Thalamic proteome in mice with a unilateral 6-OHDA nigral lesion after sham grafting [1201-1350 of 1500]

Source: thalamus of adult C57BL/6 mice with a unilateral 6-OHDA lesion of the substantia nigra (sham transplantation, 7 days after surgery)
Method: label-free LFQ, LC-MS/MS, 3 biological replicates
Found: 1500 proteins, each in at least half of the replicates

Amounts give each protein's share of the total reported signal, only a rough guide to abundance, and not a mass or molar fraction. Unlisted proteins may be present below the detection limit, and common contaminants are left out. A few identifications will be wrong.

| rank | gene name | accession | protein | share (ppm) | detected in |
| --- | --- | --- | --- | --- | --- |
| 1201 | Gspt1 | Q8R050 | Eukaryotic peptide chain release factor GTP-binding subunit ERF3A | 36 | 3/3 |
| 1202 | Agap3 | Q8VHH5 | Arf-GAP with GTPase, ANK repeat and PH domain-containing protein 3 | 35 | 3/3 |
| 1203 | Rtcb | Q99LF4 | RNA-splicing ligase RtcB homolog | 35 | 3/3 |
| 1204 | Nisch | Q80TM9 | Nischarin | 35 | 2/3 |
| 1205 | Stxbp5l | Q5DQR4 | Syntaxin-binding protein 5-like | 35 | 3/3 |
| 1206 | Rab8b | P61028 | Ras-related protein Rab-8B | 35 | 3/3 |
| 1207 | Necab2 | Q91ZP9 | N-terminal EF-hand calcium-binding protein 2 | 35 | 3/3 |
| 1208 | Actr3b | Q641P0 | Actin-related protein 3B | 35 | 2/3 |
| 1209 | Pdia6 | Q922R8 | Protein disulfide-isomerase A6 | 34 | 3/3 |
| 1210 | Twf2 | Q9Z0P5 | Twinfilin-2 | 34 | 2/3 |
| 1211 | Dnajc11 | Q5U458 | DnaJ homolog subfamily C member 11 | 34 | 3/3 |
| 1212 | Psmc5 | P62196 | 26S proteasome regulatory subunit 8 | 34 | 3/3 |
| 1213 | Fnbp1 | Q80TY0 | Formin-binding protein 1 | 34 | 3/3 |
| 1214 | Rpn2 | Q9DBG6 | Dolichyl-diphosphooligosaccharide--protein glycosyltransferase subunit 2 | 34 | 3/3 |
| 1215 | Hsd17b4 | P51660 | Peroxisomal multifunctional enzyme type 2 | 34 | 3/3 |
| 1216 | Gsr | P47791 | Glutathione reductase, mitochondrial | 34 | 3/3 |
| 1217 | Ank1 | Q02357 | Ankyrin-1 | 33 | 3/3 |
| 1218 | Vars1 | Q9Z1Q9 | Valine--tRNA ligase | 33 | 3/3 |
| 1219 | Comtd1 | Q8BIG7 | Catechol O-methyltransferase domain-containing protein 1 | 33 | 2/3 |
| 1220 | Abhd12 | Q99LR1 | Lysophosphatidylserine lipase ABHD12 | 33 | 3/3 |
| 1221 | Pdcd5 | P56812 | Programmed cell death protein 5 | 33 | 2/3 |
| 1222 | Psmd14 | O35593 | 26S proteasome non-ATPase regulatory subunit 14 | 33 | 3/3 |
| 1223 | Syn3 | Q8JZP2 | Synapsin-3 | 33 | 3/3 |
| 1224 | Uba3 | Q8C878 | NEDD8-activating enzyme E1 catalytic subunit | 33 | 3/3 |
| 1225 | Btf3l4 | Q9CQH7 | Transcription factor BTF3 homolog 4 | 33 | 3/3 |
| 1226 | Gsk3a | Q2NL51 | Glycogen synthase kinase-3 alpha | 32 | 3/3 |
| 1227 | Mccc1 | Q99MR8 | Methylcrotonoyl-CoA carboxylase subunit alpha, mitochondrial | 32 | 3/3 |
| 1228 | Cyp46a1 | Q9WVK8 | Cholesterol 24-hydroxylase | 32 | 2/3 |
| 1229 | Snx12 | O70493 | Sorting nexin-12 | 32 | 3/3 |
| 1230 | Chp1 | P61022 | Calcineurin B homologous protein 1 | 32 | 3/3 |
| 1231 | Gart | Q64737 | Trifunctional purine biosynthetic protein adenosine-3 | 32 | 3/3 |
| 1232 | Lrp1 | Q91ZX7 | Prolow-density lipoprotein receptor-related protein 1 | 31 | 3/3 |
| 1233 | Arrb1 | Q8BWG8 | Beta-arrestin-1 | 31 | 3/3 |
| 1234 | Txndc5 | Q91W90 | Thioredoxin domain-containing protein 5 | 31 | 3/3 |
| 1235 | Lrrtm1 | Q8K377 | Leucine-rich repeat transmembrane neuronal protein 1 | 31 | 2/3 |
| 1236 | Xpnpep1 | Q6P1B1 | Xaa-Pro aminopeptidase 1 | 31 | 3/3 |
| 1237 | Ccny | Q8BGU5 | Cyclin-Y | 31 | 3/3 |
| 1238 | Rbm14 | Q8C2Q3 | RNA-binding protein 14 | 31 | 3/3 |
| 1239 | Chmp4b | Q9D8B3 | Charged multivesicular body protein 4b | 31 | 2/3 |
| 1240 | Set | Q9EQU5 | Protein SET | 31 | 2/3 |
| 1241 | Vps26a | P40336 | Vacuolar protein sorting-associated protein 26A | 31 | 3/3 |
| 1242 | Scai | Q8C8N2 | Protein SCAI | 31 | 3/3 |
| 1243 | Acaa1a/Acaa1b | Q921H8 | 3-ketoacyl-CoA thiolase A, peroxisomal | 31 | 3/3 |
| 1244 | Rps27/Rps27l | Q6ZWU9 | Small ribosomal subunit protein eS27 | 31 | 2/3 |
| 1245 | Fsd1 | Q7TPM6 | Fibronectin type III and SPRY domain-containing protein 1 | 31 | 3/3 |
| 1246 | Gabbr2 | Q80T41 | Gamma-aminobutyric acid type B receptor subunit 2 | 31 | 3/3 |
| 1247 | Rpn1 | Q91YQ5 | Dolichyl-diphosphooligosaccharide--protein glycosyltransferase subunit 1 | 31 | 3/3 |
| 1248 | Thop1 | Q8C1A5 | Thimet oligopeptidase | 30 | 2/3 |
| 1249 | Sh3bgrl | Q9JJU8 | Adapter Sh3bgrl | 30 | 3/3 |
| 1250 | Dlgap3 | Q6PFD5 | Disks large-associated protein 3 | 30 | 2/3 |
| 1251 | Rars1 | Q9D0I9 | Arginine--tRNA ligase, cytoplasmic | 30 | 3/3 |
| 1252 | Elavl1 | P70372 | ELAV-like protein 1 | 30 | 3/3 |
| 1253 | Aldh18a1 | Q9Z110 | Delta-1-pyrroline-5-carboxylate synthase | 30 | 3/3 |
| 1254 | Unc13a | Q4KUS2 | Protein unc-13 homolog A | 30 | 3/3 |
| 1255 | Anln | Q8K298 | Anillin | 30 | 2/3 |
| 1256 | Tsnax | Q9QZE7 | Translin-associated protein X | 30 | 3/3 |
| 1257 | Chl1 | P70232 | Neural cell adhesion molecule L1-like protein | 30 | 3/3 |
| 1258 | Lypla1 | P97823 | Acyl-protein thioesterase 1 | 30 | 2/3 |
| 1259 | Txn2 | P97493 | Thioredoxin, mitochondrial | 30 | 2/3 |
| 1260 | Mob4 | Q6PEB6 | MOB-like protein phocein | 29 | 2/3 |
| 1261 | Pspc1 | Q8R326 | Paraspeckle component 1 | 29 | 3/3 |
| 1262 | Tagln2 | Q9WVA4 | Transgelin-2 | 29 | 3/3 |
| 1263 | Itsn1 | Q9Z0R4 | Intersectin-1 | 29 | 3/3 |
| 1264 | Ablim2 | Q8BL65 | Actin-binding LIM protein 2 | 29 | 3/3 |
| 1265 | Timm44 | O35857 | Mitochondrial import inner membrane translocase subunit TIM44 | 29 | 3/3 |
| 1266 | Arl8b | Q9CQW2 | ADP-ribosylation factor-like protein 8B | 29 | 3/3 |
| 1267 | Efr3b | Q6ZQ18 | Protein EFR3 homolog B | 29 | 3/3 |
| 1268 | Mtcl3 | Q6NZL0 | Microtubule cross-linking factor 3 | 29 | 2/3 |
| 1269 | Hspa2 | P17156 | Heat shock-related 70 kDa protein 2 | 29 | 3/3 |
| 1270 | Eci2 | Q9WUR2 | Enoyl-CoA delta isomerase 2 | 29 | 3/3 |
| 1271 | Exog | Q8C163 | Nuclease EXOG, mitochondrial | 28 | 3/3 |
| 1272 | Eif3b | Q8JZQ9 | Eukaryotic translation initiation factor 3 subunit B | 28 | 3/3 |
| 1273 | Tmx2 | Q9D710 | Thioredoxin-related transmembrane protein 2 | 28 | 3/3 |
| 1274 | Mecp2 | Q9Z2D6 | Methyl-CpG-binding protein 2 | 28 | 3/3 |
| 1275 | Nadk2 | Q8C5H8 | NAD kinase 2, mitochondrial | 28 | 3/3 |
| 1276 | Arl6ip5 | Q8R5J9 | PRA1 family protein 3 | 28 | 2/3 |
| 1277 | Lamp1 | P11438 | Lysosome-associated membrane glycoprotein 1 | 28 | 3/3 |
| 1278 | Acsl3 | Q9CZW4 | Fatty acid CoA ligase Acsl3 | 28 | 3/3 |
| 1279 | Chchd2 | Q9D1L0 | Coiled-coil-helix-coiled-coil-helix domain-containing protein 2 | 28 | 3/3 |
| 1280 | Cnbp | P53996 | CCHC-type zinc finger nucleic acid binding protein | 28 | 3/3 |
| 1281 | RTRAF | Q9CQE8 | RNA transcription, translation and transport factor protein | 27 | 3/3 |
| 1282 | Rpl27 | P61358 | Large ribosomal subunit protein eL27 | 27 | 3/3 |
| 1283 | Nae1 | Q8VBW6 | NEDD8-activating enzyme E1 regulatory subunit | 27 | 2/3 |
| 1284 | Brsk2 | Q69Z98 | Serine/threonine-protein kinase BRSK2 | 27 | 3/3 |
| 1285 | Afg3l2 | Q8JZQ2 | Mitochondrial inner membrane m-AAA protease component AFG3L2 | 27 | 3/3 |
| 1286 | Tmx3 | Q8BXZ1 | Protein disulfide-isomerase TMX3 | 27 | 3/3 |
| 1287 | Mapk10 | Q61831 | Mitogen-activated protein kinase 10 | 27 | 3/3 |
| 1288 | Synj2bp | Q9D6K5 | Synaptojanin-2-binding protein | 27 | 3/3 |
| 1289 | Pfdn5 | Q9WU28 | Prefoldin subunit 5 | 27 | 3/3 |
| 1290 | Ap1m1 | P35585 | AP-1 complex subunit mu-1 | 27 | 2/3 |
| 1291 | C2cd2l | Q80X80 | Phospholipid transfer protein C2CD2L | 26 | 3/3 |
| 1292 | Tln1 | P26039 | Talin-1 | 26 | 2/3 |
| 1293 | Rabggta | Q9JHK4 | Geranylgeranyl transferase type-2 subunit alpha | 26 | 2/3 |
| 1294 | Acot9 | Q9R0X4 | Acyl-coenzyme A thioesterase 9, mitochondrial | 26 | 3/3 |
| 1295 | Cat | P24270 | Catalase | 26 | 3/3 |
| 1296 | Nrn1 | Q8CFV4 | Neuritin | 26 | 2/3 |
| 1297 | Mobp | Q9D2P8 | Myelin-associated oligodendrocyte basic protein | 26 | 3/3 |
| 1298 | Sncg | Q9Z0F7 | Gamma-synuclein | 26 | 2/3 |
| 1299 | Scamp3 | O35609 | Secretory carrier-associated membrane protein 3 | 26 | 3/3 |
| 1300 | Mgll | O35678 | Monoglyceride lipase | 26 | 2/3 |
| 1301 | Psmd12 | Q9D8W5 | 26S proteasome non-ATPase regulatory subunit 12 | 26 | 3/3 |
| 1302 | Necab1 | Q8BG18 | N-terminal EF-hand calcium-binding protein 1 | 26 | 3/3 |
| 1303 | Ssb | P32067 | Lupus La protein homolog | 26 | 3/3 |
| 1304 | Osbp | Q3B7Z2 | Oxysterol-binding protein 1 | 26 | 3/3 |
| 1305 | Alad | P10518 | Delta-aminolevulinic acid dehydratase | 25 | 3/3 |
| 1306 | Ogt | Q8CGY8 | UDP-N-acetylglucosamine--peptide N-acetylglucosaminyltransferase 110 kDa subunit | 25 | 3/3 |
| 1307 | Nckipsd | Q9ESJ4 | NCK-interacting protein with SH3 domain | 25 | 3/3 |
| 1308 | Eif3l | Q8QZY1 | Eukaryotic translation initiation factor 3 subunit L | 25 | 3/3 |
| 1309 | Rmdn3 | Q3UJU9 | Regulator of microtubule dynamics protein 3 | 25 | 3/3 |
| 1310 | Mapk8ip3 | Q9ESN9 | C-Jun-amino-terminal kinase-interacting protein 3 | 25 | 2/3 |
| 1311 | Por | P37040 | NADPH--cytochrome P450 reductase | 25 | 3/3 |
| 1312 | Mthfd1l | Q3V3R1 | Monofunctional C1-tetrahydrofolate synthase, mitochondrial | 25 | 3/3 |
| 1313 | Pafah1b3 | Q61205 | Platelet-activating factor acetylhydrolase IB subunit alpha1 | 25 | 2/3 |
| 1314 | Ptprd | Q64487 | Receptor-type tyrosine-protein phosphatase delta | 25 | 2/3 |
| 1315 | Farsb | Q9WUA2 | Phenylalanine--tRNA ligase beta subunit | 25 | 3/3 |
| 1316 | Tom1 | O88746 | Target of Myb1 membrane trafficking protein | 25 | 3/3 |
| 1317 | Eif2s3x/Eif2s3y | Q9Z0N1 | Eukaryotic translation initiation factor 2 subunit 3, X-linked | 25 | 2/3 |
| 1318 | Farp1 | F8VPU2 | FERM, ARHGEF and pleckstrin domain-containing protein 1 | 25 | 3/3 |
| 1319 | Psmc4 | P54775 | 26S proteasome regulatory subunit 6B | 25 | 3/3 |
| 1320 | Mpp2 | Q9WV34 | MAGUK p55 subfamily member 2 | 25 | 3/3 |
| 1321 | Wdr47 | Q8CGF6 | WD repeat-containing protein 47 | 24 | 3/3 |
| 1322 | Gss | P51855 | Glutathione synthetase | 24 | 3/3 |
| 1323 | Slc25a46 | Q9CQS4 | Mitochondrial outer membrane protein SLC25A46 | 24 | 3/3 |
| 1324 | Mat2b | Q99LB6 | Methionine adenosyltransferase 2 subunit beta | 24 | 3/3 |
| 1325 | Fermt2 | Q8CIB5 | Fermitin family homolog 2 | 24 | 3/3 |
| 1326 | Rab23 | P35288 | Ras-related protein Rab-23 | 24 | 3/3 |
| 1327 | Eif5 | P59325 | Eukaryotic translation initiation factor 5 | 24 | 3/3 |
| 1328 | Arhgap44 | Q5SSM3 | Rho GTPase-activating protein 44 | 24 | 3/3 |
| 1329 | Echdc1 | Q9D9V3 | Ethylmalonyl-CoA decarboxylase | 23 | 3/3 |
| 1330 | Adcy9 | P51830 | Adenylate cyclase type 9 | 23 | 3/3 |
| 1331 | Hdgf | P51859 | Hepatoma-derived growth factor | 23 | 3/3 |
| 1332 | Nol3 | Q9D1X0 | Nucleolar protein 3 | 23 | 3/3 |
| 1333 | Gnai3 | Q9DC51 | Guanine nucleotide-binding protein G(i) subunit alpha-3 | 23 | 3/3 |
| 1334 | Mtx1 | P47802 | Metaxin-1 | 23 | 2/3 |
| 1335 | Prpsap2 | Q8R574 | Phosphoribosyl pyrophosphate synthase-associated protein 2 | 23 | 2/3 |
| 1336 | Hmgcl | P38060 | Hydroxymethylglutaryl-CoA lyase, mitochondrial | 23 | 3/3 |
| 1337 | Erp29 | P57759 | Endoplasmic reticulum resident protein 29 | 22 | 2/3 |
| 1338 | Tnpo2/Tnpo1 | Q99LG2 | Transportin-2 | 22 | 3/3 |
| 1339 | Sparcl1 | P70663 | SPARC-like protein 1 | 22 | 3/3 |
| 1340 | Prkar1b | P12849 | cAMP-dependent protein kinase type I-beta regulatory subunit | 22 | 3/3 |
| 1341 | Bag6 | Q9Z1R2 | Large proline-rich protein BAG6 | 22 | 3/3 |
| 1342 | Sar1b | Q9CQC9 | Small COPII coat GTPase SAR1B | 22 | 2/3 |
| 1343 | Mecr | Q9DCS3 | Enoyl-[acyl-carrier-protein] reductase, mitochondrial | 22 | 3/3 |
| 1344 | Csde1 | Q91W50 | Cold shock domain-containing protein E1 | 22 | 3/3 |
| 1345 | Gprin1 | Q3UNH4 | G protein-regulated inducer of neurite outgrowth 1 | 22 | 3/3 |
| 1346 | Cyfip1 | Q7TMB8 | Cytoplasmic FMR1-interacting protein 1 | 22 | 3/3 |
| 1347 | Rapgef4 | Q9EQZ6 | Rap guanine nucleotide exchange factor 4 | 22 | 3/3 |
| 1348 | Cyld | Q80TQ2 | Ubiquitin carboxyl-terminal hydrolase CYLD | 22 | 3/3 |
| 1349 | Cend1 | Q9JKC6 | Cell cycle exit and neuronal differentiation protein 1 | 22 | 3/3 |
| 1350 | Cnn3 | Q9DAW9 | Calponin-3 | 21 | 3/3 |